Title: Stannin (SNN), Homo sapiens

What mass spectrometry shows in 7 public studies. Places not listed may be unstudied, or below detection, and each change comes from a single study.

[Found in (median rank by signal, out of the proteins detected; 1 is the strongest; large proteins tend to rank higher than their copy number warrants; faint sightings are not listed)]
iPSC-derived dopaminergic neurons [rank 3600 of 8800 (1 study)]
iPSC-derived neurons [rank 4400 of 6600 (1 study)]
Merkel cell carcinoma xenograft tumor (Homo sapiens with Mus musculus) [rank 6700 of 11000 (1 study)]

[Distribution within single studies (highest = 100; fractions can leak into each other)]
MN-60 cells 100, COG-LL-355h cells 99, CCRF-SB cells 79, KARPAS-45 cells 73, down to TMD5 cells 29

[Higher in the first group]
Torin2 (24 h) vs DMSO [human HMC3 microglial cells]: 2.1× (n=3)
10 mM FAC vs untreated [human Huh7 hepatoma cells]: 2.4× (n=4)
1 mM FAC with copper vs untreated [human Huh7 hepatoma cells]: 1.5× (n=4)
10 mM FAC with copper vs untreated [human Huh7 hepatoma cells]: 2.4× (n=4)

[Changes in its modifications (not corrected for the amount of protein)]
S49 phosphorylation (O75324): additional 10% serum (10 min) vs untreated [human SU-DHL-4 cells]: 5.4× higher (n=4)